Signal transducer and activator of transcription (STAT1), Macaca fascicularis

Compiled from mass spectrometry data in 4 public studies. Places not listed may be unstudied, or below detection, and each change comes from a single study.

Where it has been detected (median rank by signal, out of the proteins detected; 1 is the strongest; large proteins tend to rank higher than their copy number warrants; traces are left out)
spinal cord	#660 of 5200 (1 study)
cerebral cortex	#1200 of 5300 (1 study)
sperm	#790 of 1500 (1 study)
liver	#1700 of 4300 (1 study)

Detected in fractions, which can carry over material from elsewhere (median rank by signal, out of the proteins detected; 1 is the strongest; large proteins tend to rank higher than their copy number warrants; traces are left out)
cerebral cortex, synaptosomes	#2100 of 7900 (1 study)